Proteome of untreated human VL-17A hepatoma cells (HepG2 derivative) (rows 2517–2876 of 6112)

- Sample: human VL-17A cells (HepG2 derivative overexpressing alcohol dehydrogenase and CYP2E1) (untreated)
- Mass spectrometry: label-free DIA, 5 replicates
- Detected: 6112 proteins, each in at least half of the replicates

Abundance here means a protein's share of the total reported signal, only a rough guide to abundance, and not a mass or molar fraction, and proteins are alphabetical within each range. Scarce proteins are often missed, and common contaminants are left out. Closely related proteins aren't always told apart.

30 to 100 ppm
AAMDC (Mth938 domain-containing protein); ABI2 (Abl interactor 2); ABRAXAS2 (BRISC complex subunit Abraxas 2); ABT1 (Activator of basal transcription 1); ACACA (Acetyl-CoA carboxylase 1); ACAD9 (Complex I assembly factor ACAD9, mitochondrial); ADAT3 (Probable inactive tRNA-specific adenosine deaminase-like protein 3); ADO (2-aminoethanethiol dioxygenase); AFG2B (ATPase family gene 2 protein homolog B); AGK (Acylglycerol kinase, mitochondrial); AGO1 (Protein argonaute-1); AGPAT1 (1-acyl-sn-glycerol-3-phosphate acyltransferase alpha); AK6 (Adenylate kinase isoenzyme 6); AKAP9 (A-kinase anchor protein 9); AKR1C4 (Aldo-keto reductase family 1 member C4); ALDH6A1 (Methylmalonate-semialdehyde/malonate-semialdehyde dehydrogenase [acylating], mitochondrial); ALG1 (Chitobiosyldiphosphodolichol beta-mannosyltransferase); ANKHD1 (Ankyrin repeat and KH domain-containing protein 1); ARFIP1 (Arfaptin-1); ARHGAP12 (Rho GTPase-activating protein 12); ARL8B (ADP-ribosylation factor-like protein 8B); ARPC1A (Actin-related protein 2/3 complex subunit 1A); ARPC2 (Actin-related protein 2/3 complex subunit 2); ARSB (Arylsulfatase B); ASCC2 (Activating signal cointegrator 1 complex subunit 2).
ASL (Argininosuccinate lyase); ASS1 (Argininosuccinate synthase); ATAD1 (Outer mitochondrial transmembrane helix translocase); ATG9A (Autophagy-related protein 9A); ATP5MJ (ATP synthase F(0) complex subunit j, mitochondrial); ATP5MK (ATP synthase F(0) complex subunit k, mitochondrial); ATP6V0D1 (V-type proton ATPase subunit d 1); BAZ2A (Bromodomain adjacent to zinc finger domain protein 2A); BLOC1S3 (Biogenesis of lysosome-related organelles complex 1 subunit 3); BNIP1 (Vesicle transport protein SEC20); BPGM (Bisphosphoglycerate mutase); BTAF1 (TATA-binding protein-associated factor 172); C5orf22 (UPF0489 protein C5orf22); C8orf82 (UPF0598 protein C8orf82); CC2D1B (Coiled-coil and C2 domain-containing protein 1B); CCDC134 (Coiled-coil domain-containing protein 134); CCDC86 (Coiled-coil domain-containing protein 86); CCDC9 (Coiled-coil domain-containing protein 9); CDC42EP1 (Cdc42 effector protein 1); CDC42EP4 (Cdc42 effector protein 4); CDC42SE2 (CDC42 small effector protein 2); CDKN2AIPNL (CDKN2AIP N-terminal-like protein); CEBPA (CCAAT/enhancer-binding protein alpha); CEP170 (Centrosomal protein of 170 kDa); CHD8 (Chromodomain-helicase-DNA-binding protein 8).
CKM (Creatine kinase M-type); CKS2 (Cyclin-dependent kinases regulatory subunit 2); CLGN (Calmegin); CLPB (Mitochondrial disaggregase); CNOT2 (CCR4-NOT transcription complex subunit 2); COA6 (Cytochrome c oxidase assembly factor 6 homolog); COBL (Protein cordon-bleu); COMMD6 (COMM domain-containing protein 6); CORO1A (Coronin-1A); COX20 (Cytochrome c oxidase assembly protein COX20, mitochondrial); CRAT (Carnitine O-acetyltransferase); CSK (Tyrosine-protein kinase CSK); CTCF (Transcriptional repressor CTCF); CUTC (Copper homeostasis protein cutC homolog); CWC25 (Pre-mRNA-splicing factor CWC25 homolog); CWC27 (Spliceosome-associated protein CWC27 homolog); CYB5R1 (NADH-cytochrome b5 reductase 1); DAAM1 (Disheveled-associated activator of morphogenesis 1); DCTPP1 (dCTP pyrophosphatase 1); DDX18 (ATP-dependent RNA helicase DDX18); DDX41 (Probable ATP-dependent RNA helicase DDX41); DGLUCY (D-glutamate cyclase, mitochondrial); DHPS (Deoxyhypusine synthase); DIABLO (Diablo IAP-binding mitochondrial protein); DIMT1 (Dimethyladenosine transferase).
DIS3L2 (DIS3-like exonuclease 2); DNPEP (Aspartyl aminopeptidase); DPP3 (Dipeptidyl peptidase 3); EARS2 (Nondiscriminating glutamyl-tRNA synthetase EARS2, mitochondrial); EEF2K (Eukaryotic elongation factor 2 kinase); EFHD2 (EF-hand domain-containing protein D2); EIF2AK2 (Interferon-induced, double-stranded RNA-activated protein kinase); EIF3K (Eukaryotic translation initiation factor 3 subunit K); EIF3M (Eukaryotic translation initiation factor 3 subunit M); EIF4E2 (Eukaryotic translation initiation factor 4E type 2); ENAH (Protein enabled homolog); EPHX2 (Bifunctional epoxide hydrolase 2); ERAL1 (GTPase Era, mitochondrial); ERBB2 (Receptor tyrosine-protein kinase erbB-2); ERC1 (ELKS/Rab6-interacting/CAST family member 1); ESD (S-formylglutathione hydrolase); ESYT2 (Extended synaptotagmin-2); FAM83D (Protein FAM83D); FAM83G (Protein FAM83G); FASTKD5 (FAST kinase domain-containing protein 5, mitochondrial); FBXO30 (F-box only protein 30); FBXO42 (F-box only protein 42); FDPS (Farnesyl pyrophosphate synthase); FHL3 (Four and a half LIM domains protein 3); FKBP8 (Peptidyl-prolyl cis-trans isomerase FKBP8).
FMR1 (Fragile X messenger ribonucleoprotein 1); GBA1 (Lysosomal acid glucosylceramidase); GBE1 (1,4-alpha-glucan-branching enzyme); GBP2 (Guanylate-binding protein 2); GCLM (Glutamate--cysteine ligase regulatory subunit); GDA (Guanine deaminase); GET3 (ATPase GET3); GGA1 (ADP-ribosylation factor-binding protein GGA1); GINS2 (DNA replication complex GINS protein PSF2); GINS4 (DNA replication complex GINS protein SLD5); GIT1 (ARF GTPase-activating protein GIT1); GLB1 (Beta-galactosidase); GLDC (Glycine dehydrogenase (decarboxylating), mitochondrial); GLUL (Glutamine synthetase); GMPPB (Mannose-1-phosphate guanylyltransferase catalytic subunit beta); GMPR2 (GMP reductase 2); GORASP2 (Golgi reassembly-stacking protein 2); GPATCH11 (G patch domain-containing protein 11); GPKOW (G-patch domain and KOW motifs-containing protein); GRB2 (Growth factor receptor-bound protein 2); GSDMD (Gasdermin-D); GSK3B (Glycogen synthase kinase-3 beta); GTPBP3 (5-taurinomethyluridine-[tRNA] synthase subunit GTPB3, mitochondrial); H2BC12L (Histone H2B type F-S); H6PD (GDH/6PGL endoplasmic bifunctional protein).
HDHD3 (Haloacid dehalogenase-like hydrolase domain-containing protein 3); HEATR1 (HEAT repeat-containing protein 1); HIP1 (Huntingtin-interacting protein 1); HMCES (Abasic site processing protein HMCES); HNF1A (Hepatocyte nuclear factor 1-alpha); HS2ST1 (Heparan sulfate 2-O-sulfotransferase 1); HSD17B11 (Estradiol 17-beta-dehydrogenase 11); HSD17B8 ((3R)-3-hydroxyacyl-CoA dehydrogenase); ILF2 (Interleukin enhancer-binding factor 2); ILK (Scaffold protein ILK); IMPA1 (Inositol monophosphatase 1); INTS13 (Integrator complex subunit 13); IPO9 (Importin-9); ISCA2 (Iron-sulfur cluster assembly 2 homolog, mitochondrial); IWS1 (Protein IWS1 homolog); KIAA1143 (Uncharacterized protein KIAA1143); KIF22 (Kinesin-like protein KIF22); KIF3B (Kinesin-like protein KIF3B); L3HYPDH (Trans-3-hydroxy-L-proline dehydratase); LARS2 (Leucine--tRNA ligase, mitochondrial); LEO1 (RNA polymerase-associated protein LEO1); LGALS8 (Galectin-8); LIN54 (Protein lin-54 homolog); LSM14B (Protein LSM14 homolog B); LSM2 (U6 snRNA-associated Sm-like protein LSm2).
LSM8 (U6 snRNA-associated Sm-like protein LSm8); LSS (Lanosterol synthase); LTA4H (Leukotriene A-4 hydrolase); LYRM7 (Complex III assembly factor LYRM7); LZTS2 (Leucine zipper putative tumor suppressor 2); MAIP1 (m-AAA protease-interacting protein 1, mitochondrial); MAK16 (Protein MAK16 homolog); MAP2K3 (Dual specificity mitogen-activated protein kinase kinase 3); MAPK13 (Mitogen-activated protein kinase 13); MAPRE2 (Microtubule-associated protein RP/EB family member 2); MARCHF5 (E3 ubiquitin-protein ligase MARCHF5); MARCKSL1 (MARCKS-related protein); MASTL (Serine/threonine-protein kinase greatwall); METAP2 (Methionine aminopeptidase 2); MFF (Mitochondrial fission factor); MFN2 (Mitofusin-2); MINPP1 (Multiple inositol polyphosphate phosphatase 1); MISP (Mitotic interactor and substrate of PLK1); MMUT (Methylmalonyl-CoA mutase, mitochondrial); MORC2 (ATPase MORC2); MPHOSPH8 (M-phase phosphoprotein 8); MRPL3 (Large ribosomal subunit protein uL3m); MRPL33 (Large ribosomal subunit protein bL33m); MRPL37 (Large ribosomal subunit protein mL37); MRPL39 (Large ribosomal subunit protein mL39).
MRPL42 (Large ribosomal subunit protein mL42); MRPS24 (Small ribosomal subunit protein uS3m); MRPS27 (Small ribosomal subunit protein mS27); MT-CO2 (Cytochrome c oxidase subunit 2); MTA2 (Metastasis-associated protein MTA2); MTIF3 (Translation initiation factor IF-3, mitochondrial); MTNAP1 (Mitochondrial nucleoid-associated protein 1); MUTYH (Adenine DNA glycosylase); MVK (Mevalonate kinase); NAA20 (N-alpha-acetyltransferase 20); NAPA (Alpha-soluble NSF attachment protein); NCAPD2 (Condensin complex subunit 1); NCOA4 (Nuclear receptor coactivator 4); NCOA5 (Nuclear receptor coactivator 5); NDUFB11 (NADH dehydrogenase [ubiquinone] 1 beta subcomplex subunit 11, mitochondrial); NDUFB3 (NADH dehydrogenase [ubiquinone] 1 beta subcomplex subunit 3); NDUFB6 (NADH dehydrogenase [ubiquinone] 1 beta subcomplex subunit 6); NFATC2IP (NFATC2-interacting protein); NIP7 (60S ribosome subunit biogenesis protein NIP7 homolog); NIPBL (Nipped-B-like protein); NKTR (NK-tumor recognition protein); NLN (Neurolysin, mitochondrial); NOL6 (Nucleolar protein 6); NOP53 (Ribosome biogenesis protein NOP53); NOSIP (Nitric oxide synthase-interacting protein).
NPLOC4 (Nuclear protein localization protein 4 homolog); NSMCE2 (E3 SUMO-protein ligase NSE2); NT5C (5'(3')-deoxyribonucleotidase, cytosolic type); NT5E (5'-nucleotidase); NUDT21 (Cleavage and polyadenylation specificity factor subunit 5); NUDT4 (Diphosphoinositol polyphosphate phosphohydrolase 2); NUP88 (Nuclear pore complex protein Nup88); OPA1 (Dynamin-like GTPase OPA1, mitochondrial); ORC5 (Origin recognition complex subunit 5); ORC6 (Origin recognition complex subunit 6); OVCA2 (Esterase OVCA2); PALMD (Palmdelphin); PDS5A (Sister chromatid cohesion protein PDS5 homolog A); PFKL (ATP-dependent 6-phosphofructokinase, liver type); PHF6 (PHD finger protein 6); PITHD1 (PITH domain-containing protein 1); PITPNA (Phosphatidylinositol transfer protein alpha isoform); PKLR (Pyruvate kinase PKLR); PKN2 (Serine/threonine-protein kinase N2); PLEKHA5 (Pleckstrin homology domain-containing family A member 5); PLEKHF2 (Pleckstrin homology domain-containing family F member 2); PNISR (Arginine/serine-rich protein PNISR); POLD2 (DNA polymerase delta subunit 2); POLD3 (DNA polymerase delta subunit 3); POLDIP2 (Polymerase delta-interacting protein 2).
POLR1A (DNA-directed RNA polymerase I subunit RPA1); POLR3F (DNA-directed RNA polymerase III subunit RPC6); POP1 (Ribonucleases P/MRP protein subunit POP1); PPA2 (Inorganic pyrophosphatase 2, mitochondrial); PPP6C (Serine/threonine-protein phosphatase 6 catalytic subunit); PPP6R2 (Serine/threonine-protein phosphatase 6 regulatory subunit 2); PPWD1 (Peptidylprolyl isomerase domain and WD repeat-containing protein 1); PRKACA (cAMP-dependent protein kinase catalytic subunit alpha); PRKCD (Protein kinase C delta type); PROM1 (Prominin-1); PRP4K (Serine/threonine-protein kinase PRP4 homolog); PSMB4 (Proteasome subunit beta type-4); PSMD12 (26S proteasome non-ATPase regulatory subunit 12); PTPA (Serine/threonine-protein phosphatase 2A activator); PTPN12 (Tyrosine-protein phosphatase non-receptor type 12); PUS1 (Pseudouridylate synthase 1 homolog); PUS10 (tRNA pseudouridine synthase Pus10); PYCR3 (Pyrroline-5-carboxylate reductase 3); RAD51C (DNA repair protein RAD51 homolog 3); RAI1 (Retinoic acid-induced protein 1); RBBP4 (Histone-binding protein RBBP4); RBFOX2 (RNA binding protein fox-1 homolog 2); RBM33 (RNA-binding protein 33); RBM45 (RNA-binding protein 45); RBM6 (RNA-binding protein 6).
RCCD1 (RCC1 domain-containing protein 1); RELA (Transcription factor p65); RELN (Reelin); REPS1 (RalBP1-associated Eps domain-containing protein 1); RERE (Arginine-glutamic acid dipeptide repeats protein); REXO2 (Oligoribonuclease, mitochondrial); RHOC (Rho-related GTP-binding protein RhoC); RHOG (Rho-related GTP-binding protein RhoG); RMDN3 (Regulator of microtubule dynamics protein 3); RNASEH2B (Ribonuclease H2 subunit B); RNGTT (mRNA-capping enzyme); RNPEP (Aminopeptidase B); RPA3 (Replication protein A 14 kDa subunit); RPAP1 (RNA polymerase II-associated protein 1); RPF1 (Ribosome production factor 1); RPIA (Ribose-5-phosphate isomerase); RPRD2 (Regulation of nuclear pre-mRNA domain-containing protein 2); RPS19BP1 (Active regulator of SIRT1); RTRAF (RNA transcription, translation and transport factor protein); SAMM50 (Sorting and assembly machinery component 50 homolog); SDAD1 (Protein SDA1 homolog); SEC13 (Protein SEC13 homolog); SEC24B (Protein transport protein Sec24B); SEC24D (Protein transport protein Sec24D); SEC62 (Translocation protein SEC62).
SEPHS2 (Selenide, water dikinase 2); SERPINA5 (Plasma serine protease inhibitor); SETD3 (Actin-histidine N-methyltransferase); SHFL (Shiftless antiviral inhibitor of ribosomal frameshifting protein); SHPK (Sedoheptulokinase); SLAIN2 (SLAIN motif-containing protein 2); SLC12A4 (Solute carrier family 12 member 4); SLC25A6 (ADP/ATP translocase 3); SLC7A1 (High affinity cationic amino acid transporter 1); SMARCA1 (SWI/SNF-related matrix-associated actin-dependent regulator of chromatin subfamily A member 1); SMARCB1 (SWI/SNF-related matrix-associated actin-dependent regulator of chromatin subfamily B member 1); SMARCD2 (SWI/SNF-related matrix-associated actin-dependent regulator of chromatin subfamily D member 2); SMC4 (Structural maintenance of chromosomes protein 4); SORBS3 (Vinexin); SPAST (Spastin); SPDL1 (Protein Spindly); SPINK1 (Serine protease inhibitor Kazal-type 1); SREK1 (Splicing regulatory glutamine/lysine-rich protein 1); SRP72 (Signal recognition particle subunit SRP72); SRPRA (Signal recognition particle receptor subunit alpha); SRPRB (Signal recognition particle receptor subunit beta); STAT3 (Signal transducer and activator of transcription 3); STK39 (STE20/SPS1-related proline-alanine-rich protein kinase); SUCLG1 (Succinate--CoA ligase [ADP/GDP-forming] subunit alpha, mitochondrial); SULT1C2 (Sulfotransferase 1C2).
SUOX (Sulfite oxidase, mitochondrial); SUPT7L (STAGA complex 65 subunit gamma); SURF1 (Surfeit locus protein 1); SUZ12 (Polycomb protein SUZ12); SYN3 (Synapsin-3); SYNJ2 (Synaptojanin-2); TACO1 (Translational activator of cytochrome c oxidase 1); TAOK2 (Serine/threonine-protein kinase TAO2); TAPBP (Tapasin); TARS3 (Threonine--tRNA ligase 2, cytoplasmic); TAX1BP3 (Tax1-binding protein 3); TBC1D5 (TBC1 domain family member 5); TBCE (Tubulin-specific chaperone E); TBX3 (T-box transcription factor TBX3); TCF7L2 (Transcription factor 7-like 2); TES (Testin); TIMM10B (Mitochondrial import inner membrane translocase subunit Tim10 B); TMEM30A (Cell cycle control protein 50A); TMEM63B (Mechanosensitive cation channel TMEM63B); TOMM40 (Mitochondrial import receptor subunit TOM40 homolog); TOMM5 (Mitochondrial import receptor subunit TOM5 homolog); TOP2B (DNA topoisomerase 2-beta); TP53BP1 (TP53-binding protein 1); TP53BP2 (Apoptosis-stimulating of p53 protein 2); TPX2 (Targeting protein for Xklp2).
TRIM25 (E3 ubiquitin/ISG15 ligase TRIM25); TRNT1 (CCA tRNA nucleotidyltransferase 1, mitochondrial); TTC9C (Tetratricopeptide repeat protein 9C); TXNDC9 (Thioredoxin domain-containing protein 9); UBE2L6 (Ubiquitin/ISG15-conjugating enzyme E2 L6); UBL4A (Ubiquitin-like protein 4A); UCHL3 (Ubiquitin carboxyl-terminal hydrolase isozyme L3); UNC119B (Protein unc-119 homolog B); UNC79 (Protein unc-79 homolog); UPF2 (Regulator of nonsense transcripts 2); USP19 (Ubiquitin carboxyl-terminal hydrolase 19); UTP18 (U3 small nucleolar RNA-associated protein 18 homolog); VCPIP1 (Deubiquitinating protein VCPIP1); VMA12 (Vacuolar ATPase assembly protein VMA12); VPS13C (Intermembrane lipid transfer protein VPS13C); VPS26A (Vacuolar protein sorting-associated protein 26A); VPS72 (Vacuolar protein sorting-associated protein 72 homolog); VRK3 (Serine/threonine-protein kinase VRK3); WDR43 (WD repeat-containing protein 43); WDR82 (WD repeat-containing protein 82); WFS1 (Wolframin); WIZ (Protein Wiz); XPC (DNA repair protein complementing XP-C cells); XPO5 (Exportin-5); XYLB (Xylulose kinase).
YRDC (Threonylcarbamoyl-AMP synthase); ZC3H13 (Zinc finger CCCH domain-containing protein 13); ZC3H14 (Zinc finger CCCH domain-containing protein 14); ZDHHC5 (Palmitoyltransferase ZDHHC5); ZFX (Zinc finger X-chromosomal protein); ZMYM3 (Zinc finger MYM-type protein 3); ZMYND8 (MYND-type zinc finger-containing chromatin reader ZMYND8); ZNF318 (Zinc finger protein 318); ZNF579 (Zinc finger protein 579); ZNF598 (E3 ubiquitin-protein ligase ZNF598).